## Photosystem I P700 chlorophyll a apoprotein A2 (psaB), Vitis vinifera [Q0ZJ21]

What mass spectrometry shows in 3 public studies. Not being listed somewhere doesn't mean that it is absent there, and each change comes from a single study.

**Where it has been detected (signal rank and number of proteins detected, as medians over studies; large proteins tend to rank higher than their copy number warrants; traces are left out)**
* young leaf (Vitis vinifera with Grapevine red blotch virus) — #25 of 2400 (1 study)
* young leaf — #26 of 2400 (1 study)
* leaf (Vitis vinifera with Grapevine red blotch virus) — #68 of 3000 (1 study)
* leaf — #74 of 2900 (1 study)
* berry skin — #200 of 1000 (1 study)
* leaf petiole — #410 of 3900 (1 study)
* leaf petiole (Vitis vinifera with Grapevine red blotch virus) — #430 of 4000 (1 study)
* berry skin (Vitis vinifera with Vitis berlandieri with Vitis riparia) — #230 of 1000 (1 study)
* berry mesocarp — #300 of 1400 (1 study)
* berry skin (Vitis vinifera with Vitis labrusca) — #360 of 820 (1 study)

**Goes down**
* berry mesocarp of Niagara Rosada grapevine | post-veraison vs pre-veraison | 1.9-fold (n=3)
* berry mesocarp of Niagara Rosada grapevine | post-veraison vs veraison | 1.8-fold (n=3)